== Enterococcus faecalis dltD, D-alanyl-lipoteichoic acid biosynthesis protein DltD ==

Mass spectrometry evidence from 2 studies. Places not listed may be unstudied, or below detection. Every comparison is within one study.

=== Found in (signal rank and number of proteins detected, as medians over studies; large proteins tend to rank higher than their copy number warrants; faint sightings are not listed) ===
- cultured cells [rank 580 of 1100 (2 studies, 260 to 900)]

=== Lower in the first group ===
- 4 h vs 1 h after dilution into fresh BHI [Enterococcus faecalis OG1RF cultures in BHI broth]: 1.7-fold (n=3)
- 6 h vs 1 h after dilution into fresh BHI [Enterococcus faecalis OG1RF cultures in BHI broth]: 1.7-fold (n=3)